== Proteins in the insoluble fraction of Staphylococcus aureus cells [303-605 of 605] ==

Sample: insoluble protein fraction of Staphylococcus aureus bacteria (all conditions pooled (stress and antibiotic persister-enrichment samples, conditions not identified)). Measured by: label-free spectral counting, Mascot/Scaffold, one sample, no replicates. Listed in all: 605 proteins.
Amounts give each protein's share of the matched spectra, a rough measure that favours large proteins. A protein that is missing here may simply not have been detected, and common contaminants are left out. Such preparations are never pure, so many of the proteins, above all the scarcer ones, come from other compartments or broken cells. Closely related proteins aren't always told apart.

gene_name	name	abundance (%)
xpt	Xanthine phosphoribosyltransferase	0.098
ACR79_03995	UPF0637 protein ACR79_03995	0.098
hxlA	3-hexulose-6-phosphate synthase	0.098
BSZ10_05280	DNA-binding response regulator	0.098
srrA	Transcriptional regulatory protein SrrA	0.098
nusB	Transcription antitermination protein NusB	0.098
AS572_07265	Cell wall surface anchor family protein	0.098
mraW	Ribosomal RNA small subunit methyltransferase H	0.098
mgrA	HTH-type transcriptional regulator MgrA	0.098
luxS	S-ribosylhomocysteine lyase	0.098
msrB	Peptide methionine sulfoxide reductase MsrB	0.098
fhs_2	formate--tetrahydrofolate ligase	0.098
sarA	Transcriptional regulator SarA	0.098
butA	Diacetyl reductase [(S)-acetoin forming]	0.098
tmk	Thymidylate kinase	0.098
trap	Signal transduction protein TRAP	0.098
rlmN	Probable dual-specificity RNA methyltransferase RlmN	0.098
GAY51_09805	Putative hemin transport system permease protein HrtB	0.098
ACR79_03385	Serine/threonine-protein kinase PrkC	0.098
mapB	Methionine aminopeptidase	0.098
coaE	Dephospho-CoA kinase	0.098
dagK	Diacylglycerol kinase	0.098
ACR79_10190	Polyisoprenoid-binding protein	0.098
pyrC	Dihydroorotase	0.098
ACR79_06150	CDP-glycerol glycerophosphotransferase family protein	0.098
hisS	Histidine--tRNA ligase	0.098
dnaJ	Chaperone protein DnaJ	0.098
pdxT	Pyridoxal 5'-phosphate synthase subunit PdxT	0.098
LB359_11635	Molybdopterin molybdenumtransferase	0.098
ftsK	DNA translocase FtsK	0.098
folA	Dihydrofolate reductase	0.098
tagH	Teichoic acids export ATP-binding protein TagH	0.098
aroA_2	3-phosphoshikimate 1-carboxyvinyltransferase	0.098
CNH36_00115	Sensor protein kinase WalK	0.098
rlmB	Putative TrmH family tRNA/rRNA methyltransferase	0.098
mcsB	Protein-arginine kinase	0.098
purQ	Phosphoribosylformylglycinamidine synthase subunit PurQ	0.098
P0A0N2	DegV domain-containing protein	0.098
cmk_1	Cytidylate kinase	0.098
murB	UDP-N-acetylenolpyruvoylglucosamine reductase	0.098
msrA1	Peptide methionine sulfoxide reductase MsrA	0.087
rplP	Large ribosomal subunit protein uL16	0.087
plsX	Phosphate acyltransferase	0.087
sdhA	succinate dehydrogenase	0.087
apt	Adenine phosphoribosyltransferase	0.087
yheA	UPF0342 protein ACR79_14035	0.087
infC	Translation initiation factor IF-3	0.087
rplU	Large ribosomal subunit protein bL21	0.087
agrA	Accessory gene regulator protein A	0.087
LB359_14905	4,4'-diapophytoene synthase	0.087
E1948_01060	Diacylglycerol kinase family lipid kinase	0.087
cls1	Cardiolipin synthase	0.087
gmk_1	Guanylate kinase	0.087
potA	ABC transporter ATP-binding protein	0.087
fnbP	Elastin-binding protein EbpS	0.087
nusG	Transcription termination/antitermination protein NusG	0.087
NCTC7972_02524	Zinc-type alcohol dehydrogenase-like protein	0.087
glcB	PTS family glucose/glucoside (Glc) porter component IIABC	0.087
addB_1	Helicase-exonuclease AddAB, AddB subunit	0.087
lysA	Diaminopimelate decarboxylase	0.087
accD	Acetyl-coenzyme A carboxylase carboxyl transferase subunit beta	0.087
parE	DNA topoisomerase 4 subunit B	0.087
spsB	Signal peptidase IB	0.087
pyrR	Bifunctional protein PyrR	0.087
proC	Pyrroline-5-carboxylate reductase	0.087
GAY51_09180	SDR family NAD(P)-dependent oxidoreductase	0.087
prsA	Foldase protein PrsA	0.087
lipM	Octanoyltransferase LipM	0.087
rsmG	Ribosomal RNA small subunit methyltransferase G	0.087
rpsQ	Small ribosomal subunit protein uS17	0.076
nagB	Glucosamine-6-phosphate deaminase	0.076
sle1	N-acetylmuramoyl-L-alanine amidase sle1	0.076
A0A5S9C4S5	Alanine racemase	0.076
rpmE2	Large ribosomal subunit protein bL31B	0.076
oxaI	Membrane protein insertase YidC	0.076
pyrH	Uridylate kinase	0.076
hu	DNA-binding protein	0.076
rpsK	Small ribosomal subunit protein uS11	0.076
SAMEA70245418_01674	Probable transcriptional regulatory protein SAMEA70245418_01674	0.076
tdk	Thymidine kinase	0.076
racE	Glutamate racemase	0.076
rpsJ	Small ribosomal subunit protein uS10	0.076
coaW	Type II pantothenate kinase	0.076
atpG	ATP synthase gamma chain	0.076
tarA	N-acetylglucosaminyldiphosphoundecaprenol N-acetyl-beta-D-mannosaminyltransferase	0.076
G0Y31_07640	DNA polymerase III subunit alpha	0.076
ubiF	Demethylmenaquinone methyltransferase	0.076
yihA	Probable GTP-binding protein EngB	0.076
fni	Isopentenyl-diphosphate delta-isomerase	0.076
msrR	Regulatory protein MsrR	0.076
hutU_2	Urocanate hydratase	0.076
NCTC10702_02531	Lactam utilization protein LAMB	0.076
fmtA	Teichoic acid D-alanine hydrolase	0.076
oatA_2	O-acetyltransferase oatA	0.076
G0X15_02040	phosphoglycerate mutase (2,3-diphosphoglycerate-dependent)	0.076
mutL	DNA mismatch repair protein MutL	0.076
msrA_1	Peptide methionine sulfoxide reductase MsrA	0.076
ruvB	Holliday junction branch migration complex subunit RuvB	0.076
araB	Ribulokinase	0.076
thyA_1	Thymidylate synthase	0.076
NCTC8317_01765	Membrane protein	0.076
greA	Transcription elongation factor GreA	0.076
M1K003_1185	P-loop ATPase/kinase	0.076
menD	2-succinyl-5-enolpyruvyl-6-hydroxy-3-cyclohexene-1-carboxylate synthase	0.076
bshC	Putative cysteine ligase BshC	0.076
saeS	Histidine protein kinase SaeS	0.076
graR	Response regulator protein GraR	0.076
hutG	Formimidoylglutamase	0.076
miaB_1	tRNA-2-methylthio-N(6)-dimethylallyladenosine synthase	0.076
def	Peptide deformylase	0.076
folP	Dihydropteroate synthase	0.066
rot	HTH-type transcriptional regulator rot	0.066
pyrE	Orotate phosphoribosyltransferase	0.066
rdgB_1	dITP/XTP pyrophosphatase	0.066
trxA	Thioredoxin	0.066
atpC	ATP synthase epsilon chain	0.066
sodM	Superoxide dismutase	0.066
rplK	Large ribosomal subunit protein uL11	0.066
NCTC10702_00868	Nucleoid-associated protein NCTC10702_00868	0.066
dapE_1	Probable succinyl-diaminopimelate desuccinylase	0.066
NCTC5664_03720	UPF0173 metal-dependent hydrolase NCTC5664_03720	0.066
ERS391062_01130	PTS system MurNAc-GlcNAc-specific EIIBC component	0.066
rpsP	Small ribosomal subunit protein bS16	0.066
gcvH_1	Glycine cleavage system H protein	0.066
glmS_1	Glutamine--fructose-6-phosphate aminotransferase [isomerizing]	0.066
panB	3-methyl-2-oxobutanoate hydroxymethyltransferase	0.066
EIG94_07050	LytTR family transcriptional regulator	0.066
sarS	HTH-type transcriptional regulator SarS	0.066
A0A380EHD6	Membrane-associated zinc metalloprotease	0.066
ppnK	NAD kinase	0.066
NCTC8317_01647	UPF0354 protein NCTC8317_01647	0.066
glmU	Bifunctional protein GlmU	0.066
EIH03_10890	Acid sugar phosphatase	0.066
tsaD	tRNA N6-adenosine threonylcarbamoyltransferase	0.066
hslO	33 kDa chaperonin	0.066
EP54_14765	Fibronectin-binding protein	0.066
G0Y31_07815	Exodeoxyribonuclease 7 large subunit	0.066
purN	Phosphoribosylglycinamide formyltransferase	0.066
atpH	ATP synthase subunit delta	0.066
hemC	Porphobilinogen deaminase	0.066
ybcC	Probable inorganic carbon transporter subunit DabA	0.066
panC	Pantothenate synthetase	0.066
mtlF_4	Mannitol-specific phosphotransferase enzyme IIA component	0.066
efp	Elongation factor P	0.066
norQ	AAA domain-containing protein	0.066
arlR	Response regulator ArlR	0.066
ppi	Peptidyl-prolyl cis-trans isomerase	0.066
rplS	Large ribosomal subunit protein bL19	0.066
uvrC	UvrABC system protein C	0.066
A0A0U1MMR6	Cell cycle protein GpsB	0.055
crr	PTS system glucose-specific EIIA component	0.055
rpsI	Small ribosomal subunit protein uS9	0.055
isaA	Probable transglycosylase IsaA	0.055
rsbV	Anti-sigma factor antagonist	0.055
pth	Peptidyl-tRNA hydrolase	0.055
scpB_1	Segregation and condensation protein B	0.055
icaR	Biofilm operon icaADBC HTH-type negative transcriptional regulator IcaR	0.055
citZ	Citrate synthase	0.055
rplW	Large ribosomal subunit protein uL23	0.055
bsaA	Glutathione peroxidase	0.055
cspA	Cold shock protein CspA	0.055
infA	Translation initiation factor IF-1	0.055
cpfC	Coproporphyrin III ferrochelatase	0.055
ksgA	Ribosomal RNA small subunit methyltransferase A	0.055
isdA_2	Iron-regulated heme-iron binding protein	0.055
ctsR	Transcriptional regulator CtsR	0.055
ssbA	Single-stranded DNA-binding protein	0.055
rpmD	Large ribosomal subunit protein uL30	0.055
ltaS	Lipoteichoic acid synthase	0.055
rpoE	Probable DNA-directed RNA polymerase subunit delta	0.055
typA	Large ribosomal subunit assembly factor BipA	0.055
secY	Protein translocase subunit SecY	0.055
uppS	Isoprenyl transferase	0.055
GQX37_06020	Nuclease SbcCD subunit C	0.055
rex_2	Redox-sensing transcriptional repressor Rex	0.055
argH	Argininosuccinate lyase	0.055
CNH36_03710	Accessory regulator	0.055
ffh	Signal recognition particle protein	0.055
cntA	Oligopeptide transporter putative substrate binding domain protein	0.055
LB359_08360	Serine protease HtrA-like	0.055
SAMEA1466929_01795	Transcriptional regulator	0.055
arcB	Ornithine carbamoyltransferase	0.055
dapH	2,3,4,5-tetrahydropyridine-2,6-dicarboxylate N-acetyltransferase	0.055
isaB	Immunodominant staphylococcal antigen B	0.044
prfB	Peptide chain release factor 2	0.044
mprF	Phosphatidylglycerol lysyltransferase	0.044
nrdR	Transcriptional repressor NrdR	0.044
frr	Ribosome-recycling factor	0.044
queF	NADPH-dependent 7-cyano-7-deazaguanine reductase	0.044
rpsL	Small ribosomal subunit protein uS12	0.044
rho_1	Transcription termination factor Rho	0.044
tagD	Glycerol-3-phosphate cytidylyltransferase	0.044
rpoY	DNA-directed RNA polymerase subunit epsilon	0.044
cysK_1	cysteine synthase	0.044
dnaG	DNA primase	0.044
yrzB	UPF0473 protein ACR79_01365	0.044
rpsO	Small ribosomal subunit protein uS15	0.044
dltC	D-alanyl carrier protein	0.044
rpsR	Small ribosomal subunit protein bS18	0.044
ald	Alanine dehydrogenase	0.044
ylbP	Uncharacterized N-acetyltransferase ACR79_03605	0.044
acsA	Putative long chain fatty acid-CoA ligase VraA	0.044
spoVG	Putative septation protein SpoVG	0.044
prmA	Ribosomal protein L11 methyltransferase	0.044
ptsH	Phosphocarrier protein HPr	0.044
EIH03_04930	TIGR01741 family protein	0.044
SAMEA4552975_00376	Bacillithiol system oxidoreductase, YphP/YqiW family	0.044
rpsF	Small ribosomal subunit protein bS6	0.044
P55177	Hydrolase in agr operon	0.044
rpi	Ribose-5-phosphate isomerase A	0.044
G8I0W7	SsrA-binding protein	0.044
ahrC	Arginine repressor	0.044
thiI	Probable tRNA sulfurtransferase	0.044
EP54_04930	Cell envelope-related transcriptional attenuator domain-containing protein	0.044
ACR79_07155	Iron citrate ABC transporter substrate-binding protein	0.044
rbfA_1	Ribosome-binding factor A	0.044
scdA	Iron-sulfur cluster repair protein ScdA	0.044
thrB	Homoserine kinase	0.044
aroF	Chorismate synthase	0.044
moaE	Molybdopterin synthase catalytic subunit	0.044
ACR79_01085	GTP cyclohydrolase 1 type 2 homolog	0.044
nfrA	NADPH-dependent oxidoreductase	0.044
ACR79_09640	Fructosamine kinase	0.044
vraS	Sensor protein VraS	0.044
pyrF	Orotidine 5'-phosphate decarboxylase	0.044
cls_2	Cardiolipin synthase	0.044
ispE	Putative 4-diphosphocytidyl-2-C-methyl-D-erythritol kinase	0.044
queC	7-cyano-7-deazaguanine synthase	0.044
NCTC5664_02066	Iron-sulfur cluster biosynthesis protein	0.044
yxeP_6	N-acetyldiaminopimelate deacetylase	0.044
rlmH	Ribosomal RNA large subunit methyltransferase H	0.044
aroB	3-dehydroquinate synthase	0.044
rimM	Ribosome maturation factor RimM	0.044
EIG94_06355	Pyruvate oxidase	0.044
dus	tRNA-dihydrouridine synthase	0.044
rplI	Large ribosomal subunit protein bL9	0.044
dapB	4-hydroxy-tetrahydrodipicolinate reductase	0.044
ruvA	Holliday junction branch migration complex subunit RuvA	0.044
ispD	Ribitol-5-phosphate cytidylyltransferase	0.044
gatD	Lipid II isoglutaminyl synthase (glutamine-hydrolyzing) subunit GatD	0.044
CV021_05610	Methionine ABC transporter ATP-binding protein	0.044
sbcD	Nuclease SbcCD subunit D	0.044
recX	Regulatory protein RecX	0.044
rnz	Ribonuclease Z	0.044
lplA1	lipoate--protein ligase	0.044
clpQ	ATP-dependent protease subunit HslV	0.033
hrcA	Heat-inducible transcription repressor HrcA	0.033
ybhF_2	ABC transporter ATP-binding protein	0.033
nanE	Putative N-acetylmannosamine-6-phosphate 2-epimerase	0.033
grpE	Protein GrpE	0.033
purL	Phosphoribosylformylglycinamidine synthase subunit PurL	0.033
udk	Uridine kinase	0.033
EIG94_02020	DUF2538 family protein	0.033
alaS_4	Alanine--tRNA ligase	0.033
isdA_1	Iron-regulated surface determinant protein B	0.033
yrzL	UPF0297 protein ACR79_01375	0.033
pgsA	CDP-diacylglycerol--glycerol-3-phosphate 3-phosphatidyltransferase	0.033
ACR79_07135	Cytosolic protein	0.033
rnc	Ribonuclease 3	0.033
ACR79_07605	Multidrug transporter	0.033
GF572_07950	CsbD family protein	0.033
mtaB	Threonylcarbamoyladenosine tRNA methylthiotransferase MtaB	0.033
GAY51_12410	DUF2750 domain-containing protein	0.033
G0X96_00960	UPF0738 protein G0X96_00960	0.033
rplX	Large ribosomal subunit protein uL24	0.033
ribH	6,7-dimethyl-8-ribityllumazine synthase	0.033
gatC	Aspartyl/glutamyl-tRNA(Asn/Gln) amidotransferase subunit C	0.033
ndk	Nucleoside diphosphate kinase	0.033
mnhD1	Na(+)/H(+) antiporter subunit D1	0.033
GAY51_09730	Ferredoxin--NADP reductase	0.033
ptpA	Low molecular weight protein-tyrosine-phosphatase PtpA	0.033
lpl2_3	Lipoprotein	0.033
purL_1	Phosphoribosylformylglycinamidine synthase, synthetase subunit	0.033
rplT	Large ribosomal subunit protein bL20	0.033
rpmC	Large ribosomal subunit protein uL29	0.033
arcC1	Carbamate kinase	0.033
moaB	Molybdenum cofactor biosynthesis protein B	0.033
recG	ATP-dependent DNA helicase RecG	0.033
glcT	Protein GlcT	0.033
crtQ	4,4'-diaponeurosporenoate glycosyltransferase	0.033
ybfQ	tRNA uridine(34) hydroxylase	0.033
rbgA	Ribosome biogenesis GTPase A	0.033
ACR79_11215	Putative glycosyltransferase TagX	0.033
trmB	tRNA (guanine-N(7)-)-methyltransferase	0.033
atpB	ATP synthase subunit a	0.033
clfA	Clumping factor A	0.033
ychF	Ribosome-binding ATPase YchF	0.033
glcK	Glucokinase	0.033
D7S40_12930	Nucleoside triphosphate/diphosphate phosphatase	0.033
sgtB	Monofunctional glycosyltransferase	0.033
ruvX	Putative pre-16S rRNA nuclease	0.033
CV021_17230	UPF0316 protein CV021_17230	0.033
CV021_14815	Quaternary amine transport ATP-binding protein	0.033
G6Y33_03870	Class A sortase SrtA	0.033
polA	DNA polymerase I	0.033
whiA	Probable cell division protein WhiA	0.033
recN	DNA repair protein RecN	0.033
SAMEA4552975_01494	Type VII secretion system protein EssB	0.033
EIH03_02930	ATP-binding cassette domain-containing protein	0.033
EIH03_02705	Lipoprotein	0.033
mscL	Large-conductance mechanosensitive channel	0.033
deoD_2	Purine nucleoside phosphorylase DeoD-type	0.033
tcaR	HTH-type transcriptional regulator TcaR	0.033